# Mus musculus Nanos homolog 2 (Nanos2) [P60322]

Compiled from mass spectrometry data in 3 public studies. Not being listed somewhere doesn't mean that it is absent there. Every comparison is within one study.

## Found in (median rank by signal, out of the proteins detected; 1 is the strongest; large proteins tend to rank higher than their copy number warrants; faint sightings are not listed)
MII oocytes [no. 3300 of 5200 (2 studies, 3000 to 3600)]

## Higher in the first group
postnatal day 5 vs day 2 — oocytes isolated from mouse ovaries — quantified only in P5 (n=6)
postnatal day 10 vs day 5 — oocytes isolated from mouse ovaries — 1.7x (n=6)